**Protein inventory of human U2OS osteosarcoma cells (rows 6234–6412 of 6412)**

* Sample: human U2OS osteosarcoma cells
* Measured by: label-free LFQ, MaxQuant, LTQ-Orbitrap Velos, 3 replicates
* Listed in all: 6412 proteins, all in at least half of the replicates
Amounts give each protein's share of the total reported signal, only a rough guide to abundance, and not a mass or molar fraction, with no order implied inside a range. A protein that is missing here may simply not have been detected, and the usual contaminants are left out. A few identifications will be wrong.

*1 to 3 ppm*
gene,name
ABCG2,Broad substrate specificity ATP-binding cassette transporter ABCG2
ACACB,Acetyl-CoA carboxylase 2
ADAM15,Disintegrin and metalloproteinase domain-containing protein 15
AMACR,Alpha-methylacyl-CoA racemase
ANTKMT,Adenine nucleotide translocase lysine N-methyltransferase
APBB2,Amyloid beta precursor protein binding family B member 2
ARHGAP19,Rho GTPase-activating protein 19
ARHGAP25,Rho GTPase-activating protein 25
ARMC1,Armadillo repeat-containing protein 1
ASPHD1,Aspartate beta-hydroxylase domain-containing protein 1
ATP5IF1,"ATPase inhibitor, mitochondrial"
B3GAT3,Galactosylgalactosylxylosylprotein 3-beta-glucuronosyltransferase 3
BBS1,BBSome complex member BBS1
BMP1,Bone morphogenetic protein 1
BRD9,Bromodomain-containing protein 9
C4BPA,C4b-binding protein alpha chain
CAB39L,Calcium-binding protein 39-like
CAMSAP3,Calmodulin-regulated spectrin-associated protein 3
CBLB,E3 ubiquitin-protein ligase CBL-B
CBLL1,E3 ubiquitin-protein ligase Hakai
CCDC138,Coiled-coil domain-containing protein 138
CD58,Lymphocyte function-associated antigen 3
CD82,CD82 antigen
CDC42BPG,Serine/threonine-protein kinase MRCK gamma
CDKN2C,Cyclin-dependent kinase 4 inhibitor C
CEP350,Centrosome-associated protein 350
CHN1,N-chimaerin
CIB1,Calcium and integrin-binding protein 1
CLEC11A,C-type lectin domain family 11 member A
CRTC1,CREB-regulated transcription coactivator 1
CTSF,Cathepsin F
DCTN6,Dynactin subunit 6
DECR2,"Peroxisomal 2,4-dienoyl-CoA reductase [(3E)-enoyl-CoA-producing]"
DENND1A,DENN domain-containing protein 1A
DHX32,Putative pre-mRNA-splicing factor ATP-dependent RNA helicase DHX32
DIP2A,Disco-interacting protein 2 homolog A
DNAJC12,DnaJ homolog subfamily C member 12
DNAJC15,DnaJ homolog subfamily C member 15
DNAJC25,DnaJ homolog subfamily C member 25
DPYD,Dihydropyrimidine dehydrogenase [NADP(+)]
DTWD1,tRNA-uridine aminocarboxypropyltransferase 1
EMC6,ER membrane protein complex subunit 6
ENG,Endoglin
EPN3,Epsin-3
ESRRA,Steroid hormone receptor ERR1
ETS1,Protein C-ets-1
FBXO38,F-box only protein 38
FBXO4,F-box only protein 4
FHIP1B,FHF complex subunit HOOK-interacting protein 1B
FHIP2B,FHF complex subunit HOOK-interacting protein 2B
GEMIN7,Gem-associated protein 7
GID4,Glucose-induced degradation protein 4 homolog
GINM1,Glycoprotein integral membrane protein 1
GJA1,Gap junction alpha-1 protein
GNG5,Guanine nucleotide-binding protein G(I)/G(S)/G(O) subunit gamma-5
GPR108,Protein GPR108
GTPBP2,GTP-binding protein 2
GTPBP6,Putative GTP-binding protein 6
HAUS5,HAUS augmin-like complex subunit 5
HERPUD1,Homocysteine-responsive endoplasmic reticulum-resident ubiquitin-like domain member 1 protein
HSD17B8,(3R)-3-hydroxyacyl-CoA dehydrogenase
IFIH1,Interferon-induced helicase C domain-containing protein 1
ING1,Inhibitor of growth protein 1
ITGA1,Integrin alpha-1
JMY,Junction-mediating and -regulatory protein
KDM5B,Lysine-specific demethylase 5B
KIF13A,Kinesin-like protein KIF13A
KLHL13,Kelch-like protein 13
LDB1,LIM domain-binding protein 1
LENG1,Leukocyte receptor cluster member 1
LIN28B,Protein lin-28 homolog B
LIPE,Hormone-sensitive lipase
LLGL2,LLGL scribble cell polarity complex component 2
LPIN3,Phosphatidate phosphatase LPIN3
MAFG,Transcription factor MafG
MAP3K1,Mitogen-activated protein kinase kinase kinase 1
MAP3K6,Mitogen-activated protein kinase kinase kinase 6
MAX,Protein max
MED29,Mediator of RNA polymerase II transcription subunit 29
MMAA,"Methylmalonic aciduria type A protein, mitochondrial"
MTARC2,Mitochondrial amidoxime reducing component 2
MTFMT,"Methionyl-tRNA formyltransferase, mitochondrial"
MTFR1L,Mitochondrial fission regulator 1-like
MTG1,Mitochondrial ribosome-associated GTPase 1
MTNAP1,Mitochondrial nucleoid-associated protein 1
MTURN,Maturin
NFIA,Nuclear factor 1 A-type
NHEJ1,Non-homologous end-joining factor 1
NIBAN1,Protein Niban 1
NSD1,"Histone-lysine N-methyltransferase, H3 lysine-36 specific"
NSUN6,tRNA (cytosine(72)-C(5))-methyltransferase NSUN6
NUBPL,Iron-sulfur cluster transfer protein NUBPL
PACC1,Proton-activated chloride channel
PALM3,Paralemmin-3
PAN3,PAN2-PAN3 deadenylation complex subunit PAN3
PASK,PAS domain-containing serine/threonine-protein kinase
PCGF3,Polycomb group RING finger protein 3
PFKFB4,"6-phosphofructo-2-kinase/fructose-2,6-bisphosphatase 4"
PHLDA2,Pleckstrin homology-like domain family A member 2
PIK3R2,Phosphatidylinositol 3-kinase regulatory subunit beta
PLEKHA6,Pleckstrin homology domain-containing family A member 6
PLEKHA7,Pleckstrin homology domain-containing family A member 7
PLPP1,Phospholipid phosphatase 1
POLE4,DNA polymerase epsilon subunit 4
PRKAG2,5'-AMP-activated protein kinase subunit gamma-2
PRXL2B,Prostamide/prostaglandin F synthase
PTEN,"Phosphatidylinositol 3,4,5-trisphosphate 3-phosphatase and dual-specificity protein phosphatase PTEN"
PTP4A1,Protein tyrosine phosphatase type IVA 1
R3HDM4,R3H domain-containing protein 4
RFX5,DNA-binding protein RFX5
RPUSD4,"Pseudouridylate synthase RPUSD4, mitochondrial"
RSRC2,Arginine/serine-rich coiled-coil protein 2
RUNDC1,RUN domain-containing protein 1
SDHAF2,"Succinate dehydrogenase assembly factor 2, mitochondrial"
SERPINA5,Plasma serine protease inhibitor
SESN1,Sestrin-1
SETD1B,Histone-lysine N-methyltransferase SETD1B
SH3BGRL2,SH3 domain-binding glutamic acid-rich-like protein 2
SHROOM2,Protein Shroom2
SLC23A2,Solute carrier family 23 member 2
SLC25A40,Mitochondrial glutathione transporter SLC25A40
SLC25A44,Solute carrier family 25 member 44
SLC38A10,Solute carrier family 38 member 10
SNAPC4,snRNA-activating protein complex subunit 4
SNRNP35,U11/U12 small nuclear ribonucleoprotein 35 kDa protein
SPIRE1,Protein spire homolog 1
STARD3NL,STARD3 N-terminal-like protein
SUMF1,Formylglycine-generating enzyme
TBX3,T-box transcription factor TBX3
THEMIS2,Protein THEMIS2
TIMP3,Metalloproteinase inhibitor 3
TMC4,Voltage-gated chloride channel TMC4
TMPPE,Transmembrane protein with metallophosphoesterase domain
TMT1A,Thiol S-methyltransferase TMT1A
TNFRSF10B,Tumor necrosis factor receptor superfamily member 10B
TRAF4,TNF receptor-associated factor 4
TRIM14,Tripartite motif-containing protein 14
TSPAN13,Tetraspanin-13
TSPYL2,Testis-specific Y-encoded-like protein 2
TTC39C,Tetratricopeptide repeat protein 39C
UBN1,Ubinuclein-1
USP38,Ubiquitin carboxyl-terminal hydrolase 38
VAMP5,Vesicle-associated membrane protein 5
VMA22,Vacuolar ATPase assembly protein VMA22
VMP1,Vacuole membrane protein 1
WDR13,WD repeat-containing protein 13
WDR20,WD repeat-containing protein 20
WRAP73,WD repeat-containing protein WRAP73
XYLT2,Xylosyltransferase 2
YIPF6,Protein YIPF6
YY2,Transcription factor YY2
ZBTB33,Transcriptional regulator Kaiso
ZCCHC10,Zinc finger CCHC domain-containing protein 10
ZFP62,Zinc finger protein 62 homolog
ZNF512B,Zinc finger protein 512B
ZNF579,Zinc finger protein 579
ZNF616,Zinc finger protein 616
ZRSR2,U2 small nuclear ribonucleoprotein auxiliary factor 35 kDa subunit-related protein 2

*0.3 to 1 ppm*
gene_name,protein_name
CCNDBP1,Cyclin-D1-binding protein 1
DONSON,Protein downstream neighbor of Son
EFEMP1,EGF-containing fibulin-like extracellular matrix protein 1
ELMO3,Engulfment and cell motility protein 3
EMSY,BRCA2-interacting transcriptional repressor EMSY
GDA,Guanine deaminase
IL13RA2,Interleukin-13 receptor subunit alpha-2
LIN7A,Protein lin-7 homolog A
MYPN,Myopalladin
NAP1L5,Nucleosome assembly protein 1-like 5
PIP4P2,"Type 2 phosphatidylinositol 4,5-bisphosphate 4-phosphatase"
PLPP6,Polyisoprenoid diphosphate/phosphate phosphohydrolase PLPP6
RELB,Transcription factor RelB
SAMD1,Sterile alpha motif domain-containing protein 1
SMUG1,Single-strand selective monofunctional uracil DNA glycosylase
ST14,Suppressor of tumorigenicity 14 protein
SULF2,Extracellular sulfatase Sulf-2
TSPAN3,Tetraspanin-3
UBL3,Ubiquitin-like protein 3
WHR1,Winged helix repair factor 1

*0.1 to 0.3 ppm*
gene,protein
BNIP3,BCL2/adenovirus E1B 19 kDa protein-interacting protein 3